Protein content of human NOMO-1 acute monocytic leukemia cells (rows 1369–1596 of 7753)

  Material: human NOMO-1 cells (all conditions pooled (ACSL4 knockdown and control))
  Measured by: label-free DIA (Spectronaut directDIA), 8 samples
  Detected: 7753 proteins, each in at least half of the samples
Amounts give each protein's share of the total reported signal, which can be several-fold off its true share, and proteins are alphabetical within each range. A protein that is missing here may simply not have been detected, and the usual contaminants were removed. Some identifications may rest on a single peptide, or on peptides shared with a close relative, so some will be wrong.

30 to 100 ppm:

| Gene name | Protein id | Protein name |
| --- | --- | --- |
| AASDHPPT | Q9NRN7 | L-aminoadipate-semialdehyde dehydrogenase-phosphopantetheinyl transferase |
| ABCF3 | Q9NUQ8 | ATP-binding cassette sub-family F member 3 |
| ACACA | Q13085 | Acetyl-CoA carboxylase 1 |
| ACBD3 | Q9H3P7 | Golgi resident protein GCP60 |
| ACSL1 | P33121 | Long-chain-fatty-acid--CoA ligase 1 |
| ACSL3 | O95573 | Fatty acid CoA ligase Acsl3 |
| AGPS | O00116 | Alkyldihydroxyacetonephosphate synthase, peroxisomal |
| AIP | O00170 | AH receptor-interacting protein |
| ALG9 | Q9H6U8 | Alpha-1,2-mannosyltransferase ALG9 |
| AP3S1 | Q92572 | AP-3 complex subunit sigma-1 |
| APOOL | Q6UXV4 | MICOS complex subunit MIC27 |
| ARFGAP2 | Q8N6H7 | ADP-ribosylation factor GTPase-activating protein 2 |
| ARHGAP45 | Q92619 | Rho GTPase-activating protein 45 |
| ASF1B | Q9NVP2 | Histone chaperone ASF1B |
| ATAD3A | Q9NVI7 | ATPase family AAA domain-containing protein 3A |
| ATG3 | Q9NT62 | Ubiquitin-like-conjugating enzyme ATG3 |
| ATP6V1E1 | P36543 | V-type proton ATPase subunit E 1 |
| ATXN2 | Q99700 | Ataxin-2 |
| BRD4 | O60885 | Bromodomain-containing protein 4 |
| BRI3BP | Q8WY22 | BRI3-binding protein |
| BTF3L4 | Q96K17 | Transcription factor BTF3 homolog 4 |
| BYSL | Q13895 | Bystin |
| CAPG | P40121 | Macrophage-capping protein |
| CBFB | Q13951 | Core-binding factor subunit beta |
| CCDC124 | Q96CT7 | Coiled-coil domain-containing protein 124 |
| CCNK | O75909 | Cyclin-K |
| CD47 | Q08722 | Leukocyte surface antigen CD47 |
| CDK9 | P50750 | Cyclin-dependent kinase 9 |
| CEPT1 | Q9Y6K0 | Choline/ethanolaminephosphotransferase 1 |
| CLPTM1L | Q96KA5 | Lipid scramblase CLPTM1L |
| CMC1 | Q7Z7K0 | COX assembly mitochondrial protein homolog |
| CNP | P09543 | 2',3'-cyclic-nucleotide 3'-phosphodiesterase |
| COMT | P21964 | Catechol O-methyltransferase |
| CPNE1 | Q99829 | Copine-1 |
| CPT2 | P23786 | Carnitine O-palmitoyltransferase 2, mitochondrial |
| CREB1 | P16220 | Cyclic AMP-responsive element-binding protein 1 |
| CROCC | Q5TZA2 | Rootletin |
| CSTF3 | Q12996 | Cleavage stimulation factor subunit 3 |
| CTNNBL1 | Q8WYA6 | Beta-catenin-like protein 1 |
| CTSS | P25774 | Cathepsin S |
| CUL3 | Q13618 | Cullin-3 |
| CWF19L1 | Q69YN2 | CWF19-like protein 1 |
| DAP3 | P51398 | Small ribosomal subunit protein mS29 |
| DAZAP1 | Q96EP5 | DAZ-associated protein 1 |
| DCPS | Q96C86 | m7GpppX diphosphatase |
| DDX47 | Q9H0S4 | Probable ATP-dependent RNA helicase DDX47 |
| DERL1 | Q9BUN8 | Derlin-1 |
| DGLUCY | Q7Z3D6 | D-glutamate cyclase, mitochondrial |
| DHFR | P00374 | Dihydrofolate reductase |
| DHPS | P49366 | Deoxyhypusine synthase |
| DIABLO | Q9NR28 | Diablo IAP-binding mitochondrial protein |
| DNAH8 | Q96JB1 | Dynein axonemal heavy chain 8 |
| DNAJB11 | Q9UBS4 | DnaJ homolog subfamily B member 11 |
| DUS3L | Q96G46 | tRNA-dihydrouridine(47) synthase [NAD(P)(+)]-like |
| DYSF | O75923 | Dysferlin |
| EDC3 | Q96F86 | Enhancer of mRNA-decapping protein 3 |
| EIF2B3 | Q9NR50 | Translation initiation factor eIF2B subunit gamma |
| EIF2B5 | Q13144 | Translation initiation factor eIF2B subunit epsilon |
| EIF3M | Q7L2H7 | Eukaryotic translation initiation factor 3 subunit M |
| EIF4A2 | Q14240 | Eukaryotic initiation factor 4A-II |
| EIF4E | P06730 | Eukaryotic translation initiation factor 4E |
| EMC2 | Q15006 | ER membrane protein complex subunit 2 |
| EPB41L2 | O43491 | Band 4.1-like protein 2 |
| EPHB3 | P54753 | Ephrin type-B receptor 3 |
| EXOSC2 | Q13868 | Exosome complex component RRP4 |
| EXOSC8 | Q96B26 | Exosome complex component RRP43 |
| FADS1 | O60427 | Acyl-CoA (8-3)-desaturase |
| FAF2 | Q96CS3 | FAS-associated factor 2 |
| FAM162A | Q96A26 | Protein FAM162A |
| FSCN1 | Q16658 | Fascin |
| FUBP3 | Q96I24 | Far upstream element-binding protein 3 |
| GATAD2B | Q8WXI9 | Transcriptional repressor p66-beta |
| GGA2 | Q9UJY4 | ADP-ribosylation factor-binding protein GGA2 |
| GLG1 | Q92896 | Golgi apparatus protein 1 |
| GNAS | Q5JWF2 | Guanine nucleotide-binding protein G(s) subunit alpha isoforms XLas |
| GPD2 | P43304 | Glycerol-3-phosphate dehydrogenase, mitochondrial |
| GTF2F1 | P35269 | General transcription factor IIF subunit 1 |
| HDHD5 | Q9BXW7 | Haloacid dehalogenase-like hydrolase domain-containing 5 |
| HENMT1 | Q5T8I9 | Small RNA 2'-O-methyltransferase |
| HIGD1A | Q9Y241 | HIG1 domain family member 1A, mitochondrial |
| HK2 | P52789 | Hexokinase-2 |
| HM13 | Q8TCT9 | Signal peptide peptidase |
| HMGN1 | P05114 | Non-histone chromosomal protein HMG-14 |
| HNRNPH2 | P55795 | Heterogeneous nuclear ribonucleoprotein H2 |
| HTATIP2 | Q9BUP3 | Protein HTATIP2 |
| IPO4 | Q8TEX9 | Importin-4 |
| ITGAE | P38570 | Integrin alpha-E |
| KPNA1 | P52294 | Importin subunit alpha-5 |
| KPNA3 | O00505 | Importin subunit alpha-4 |
| KYAT3 | Q6YP21 | Kynurenine--oxoglutarate transaminase 3 |
| LCP2 | Q13094 | Lymphocyte cytosolic protein 2 |
| LETM1 | O95202 | Mitochondrial proton/calcium exchanger protein |
| LRRC40 | Q9H9A6 | Leucine-rich repeat-containing protein 40 |
| LSG1 | Q9H089 | Large subunit GTPase 1 homolog |
| LSS | P48449 | Lanosterol synthase |
| MAGOH | P61326 | Protein mago nashi homolog |
| MAP2K1 | Q02750 | Dual specificity mitogen-activated protein kinase kinase 1 |
| MAPK14 | Q16539 | Mitogen-activated protein kinase 14 |
| MAPRE1 | Q15691 | Microtubule-associated protein RP/EB family member 1 |
| MBOAT7 | Q96N66 | Membrane-bound acylglycerophosphatidylinositol O-acyltransferase MBOAT7 |
| MCCC2 | Q9HCC0 | Methylcrotonoyl-CoA carboxylase beta chain, mitochondrial |
| MDC1 | Q14676 | Mediator of DNA damage checkpoint protein 1 |
| MEPCE | Q7L2J0 | 7SK snRNA methylphosphate capping enzyme |
| MFSD10 | Q14728 | Major facilitator superfamily domain-containing protein 10 |
| MGAT2 | Q10469 | Alpha-1,6-mannosyl-glycoprotein 2-beta-N-acetylglucosaminyltransferase |
| MMS19 | Q96T76 | MMS19 nucleotide excision repair protein homolog |
| MRPL11 | Q9Y3B7 | Large ribosomal subunit protein uL11m |
| MRPL15 | Q9P015 | Large ribosomal subunit protein uL15m |
| MRPL19 | P49406 | Large ribosomal subunit protein bL19m |
| MRPL23 | Q16540 | Large ribosomal subunit protein uL23m |
| MRPL38 | Q96DV4 | Large ribosomal subunit protein mL38 |
| MRPL41 | Q8IXM3 | Large ribosomal subunit protein mL41 |
| MRPL45 | Q9BRJ2 | Large ribosomal subunit protein mL45 |
| MRPL54 | Q6P161 | Large ribosomal subunit protein mL54 |
| MRPL58 | Q14197 | Large ribosomal subunit protein mL62 |
| MRPS7 | Q9Y2R9 | Small ribosomal subunit protein uS7m |
| MTA1 | Q13330 | Metastasis-associated protein MTA1 |
| MTFP1 | Q9UDX5 | Mitochondrial fission process protein 1 |
| NAA10 | P41227 | N-alpha-acetyltransferase 10 |
| NADK2 | Q4G0N4 | NAD kinase 2, mitochondrial |
| NAMPT | P43490 | Nicotinamide phosphoribosyltransferase |
| NAPA | P54920 | Alpha-soluble NSF attachment protein |
| NCAPG | Q9BPX3 | Condensin complex subunit 3 |
| NCAPH | Q15003 | Condensin complex subunit 2 |
| NCK2 | O43639 | Cytoplasmic protein NCK2 |
| NCLN | Q969V3 | BOS complex subunit NCLN |
| NDUFB3 | O43676 | NADH dehydrogenase [ubiquinone] 1 beta subcomplex subunit 3 |
| NDUFB4 | O95168 | NADH dehydrogenase [ubiquinone] 1 beta subcomplex subunit 4 |
| NDUFB9 | Q9Y6M9 | NADH dehydrogenase [ubiquinone] 1 beta subcomplex subunit 9 |
| NIPSNAP2 | O75323 | Protein NipSnap homolog 2 |
| NMD3 | Q96D46 | 60S ribosomal export protein NMD3 |
| NPAS2 | Q99743 | Neuronal PAS domain-containing protein 2 |
| NSDHL | Q15738 | Sterol-4-alpha-carboxylate 3-dehydrogenase, decarboxylating |
| NT5C2 | P49902 | Cytosolic purine 5'-nucleotidase |
| NUDCD2 | Q8WVJ2 | NudC domain-containing protein 2 |
| NUDT5 | Q9UKK9 | ADP-sugar pyrophosphatase |
| NUP85 | Q9BW27 | Nuclear pore complex protein Nup85 |
| OGFR | Q9NZT2 | Opioid growth factor receptor |
| OPA1 | O60313 | Dynamin-like GTPase OPA1, mitochondrial |
| OXA1L | Q15070 | Mitochondrial inner membrane protein OXA1L |
| PAIP1 | Q9H074 | Polyadenylate-binding protein-interacting protein 1 |
| PAPOLA | P51003 | Poly(A) polymerase alpha |
| PDCD11 | Q14690 | Protein RRP5 homolog |
| PDCD4 | Q53EL6 | Programmed cell death protein 4 |
| PDLIM7 | Q9NR12 | PDZ and LIM domain protein 7 |
| PDXK | O00764 | Pyridoxal kinase |
| POLR1C | O15160 | DNA-directed RNA polymerases I and III subunit RPAC1 |
| PPP1R10 | Q96QC0 | Serine/threonine-protein phosphatase 1 regulatory subunit 10 |
| PPP4C | P60510 | Serine/threonine-protein phosphatase 4 catalytic subunit |
| PPP5C | P53041 | Serine/threonine-protein phosphatase 5 |
| PPT1 | P50897 | Palmitoyl-protein thioesterase 1 |
| PRKAA1 | Q13131 | 5'-AMP-activated protein kinase catalytic subunit alpha-1 |
| PRPF4 | O43172 | U4/U6 small nuclear ribonucleoprotein Prp4 |
| PRPS1 | P60891 | Ribose-phosphate pyrophosphokinase 1 |
| PSIP1 | O75475 | PC4 and SFRS1-interacting protein |
| PTCD3 | Q96EY7 | Small ribosomal subunit protein mS39 |
| PTPN7 | P35236 | Tyrosine-protein phosphatase non-receptor type 7 |
| PTRH2 | Q9Y3E5 | Peptidyl-tRNA hydrolase 2, mitochondrial |
| RAB27A | P51159 | Ras-related protein Rab-27A |
| RABL6 | Q3YEC7 | Rab-like protein 6 |
| RAD50 | Q92878 | DNA repair protein RAD50 |
| RAP1A | P62834 | Ras-related protein Rap-1A |
| RAVER1 | Q8IY67 | Ribonucleoprotein PTB-binding 1 |
| RCC1L | Q96I51 | RCC1-like G exchanging factor-like protein |
| RECQL | P46063 | ATP-dependent DNA helicase Q1 |
| REFSEQ:XP_001252647 | REFSEQ:XP_001252647 | taurus) similar to endopin 2B |
| RFC5 | P40937 | Replication factor C subunit 5 |
| RFT1 | Q96AA3 | Man(5)GlcNAc(2)-PP-dolichol translocation protein RFT1 |
| RNPS1 | Q15287 | RNA-binding protein with serine-rich domain 1 |
| RO60 | P10155 | RNA-binding protein RO60 |
| RPA2 | P15927 | Replication protein A 32 kDa subunit |
| RPA3 | P35244 | Replication protein A 14 kDa subunit |
| RPRD1B | Q9NQG5 | Regulation of nuclear pre-mRNA domain-containing protein 1B |
| RPTOR | Q8N122 | Regulatory-associated protein of mTOR |
| RTRAF | Q9Y224 | RNA transcription, translation and transport factor protein |
| SART1 | O43290 | U4/U6.U5 tri-snRNP-associated protein 1 |
| SBDS | Q9Y3A5 | Ribosome maturation protein SBDS |
| SCAMP3 | O14828 | Secretory carrier-associated membrane protein 3 |
| SEC11C | Q9BY50 | Signal peptidase complex catalytic subunit SEC11C |
| SEC13 | P55735 | Protein SEC13 homolog |
| SLC25A12 | O75746 | Electrogenic aspartate/glutamate antiporter SLC25A12, mitochondrial |
| SLC25A4 | P12235 | ADP/ATP translocase 1 |
| SLC2A1 | P11166 | Solute carrier family 2, facilitated glucose transporter member 1 |
| SMARCA2 | P51531 | SWI/SNF-related matrix-associated actin-dependent regulator of chromatin subfamily A member 2 |
| SMARCA4 | P51532 | SWI/SNF-related matrix-associated actin-dependent regulator of chromatin subfamily A member 4 |
| SMCHD1 | A6NHR9 | Structural maintenance of chromosomes flexible hinge domain-containing protein 1 |
| SMU1 | Q2TAY7 | WD40 repeat-containing protein SMU1 |
| SNRPN | P63162 | Small nuclear ribonucleoprotein-associated protein N |
| SNX2 | O60749 | Sorting nexin-2 |
| SNX27 | Q96L92 | Sorting nexin-27 |
| SPCS3 | P61009 | Signal peptidase complex subunit 3 |
| SRRM1 | Q8IYB3 | Serine/arginine repetitive matrix protein 1 |
| STAU1 | O95793 | Double-stranded RNA-binding protein Staufen homolog 1 |
| STK24 | Q9Y6E0 | Serine/threonine-protein kinase 24 |
| STK31 | Q9BXU1 | Serine/threonine-protein kinase 31 |
| SUCLG2 | Q96I99 | Succinate--CoA ligase [GDP-forming] subunit beta, mitochondrial |
| SUGP2 | Q8IX01 | SURP and G-patch domain-containing protein 2 |
| SUPT6H | Q7KZ85 | Transcription elongation factor SPT6 |
| SURF4 | O15260 | Surfeit locus protein 4 |
| TBCA | O75347 | Tubulin-specific chaperone A |
| TBL1XR1 | Q9BZK7 | F-box-like/WD repeat-containing protein TBL1XR1 |
| TBRG4 | Q969Z0 | FAST kinase domain-containing protein 4 |
| THOP1 | P52888 | Thimet oligopeptidase |
| TIMELESS | Q9UNS1 | Protein timeless homolog |
| TIPRL | O75663 | TIP41-like protein |
| TMEM160 | Q9NX00 | Transmembrane protein 160 |
| TMEM205 | Q6UW68 | Transmembrane protein 205 |
| TOR1AIP1 | Q5JTV8 | Torsin-1A-interacting protein 1 |
| TSFM | P43897 | Elongation factor Ts, mitochondrial |
| TSNAX | Q99598 | Translin-associated protein X |
| TSR1 | Q2NL82 | Pre-rRNA-processing protein TSR1 homolog |
| TTN | Q8WZ42 | Titin |
| TUBG1 | P23258 | Tubulin gamma-1 chain |
| UQCRQ | O14949 | Cytochrome b-c1 complex subunit 8 |
| URB1 | O60287 | Nucleolar pre-ribosomal-associated protein 1 |
| UROD | P06132 | Uroporphyrinogen decarboxylase |
| USP13 | Q92995 | Ubiquitin carboxyl-terminal hydrolase 13 |
| USP15 | Q9Y4E8 | Ubiquitin carboxyl-terminal hydrolase 15 |
| VBP1 | P61758 | Prefoldin subunit 3 |
| VIM | P08670 | Vimentin |
| VPS26B | Q4G0F5 | Vacuolar protein sorting-associated protein 26B |
| WBP11 | Q9Y2W2 | WW domain-binding protein 11 |
| WDR5 | P61964 | WD repeat-containing protein 5 |
| WNK1 | Q9H4A3 | Serine/threonine-protein kinase WNK1 |
| WRNIP1 | Q96S55 | ATPase WRNIP1 |
| XPO5 | Q9HAV4 | Exportin-5 |
| XRCC1 | P18887 | DNA repair protein XRCC1 |
| ZC3HAV1 | Q7Z2W4 | Zinc finger CCCH-type antiviral protein 1 |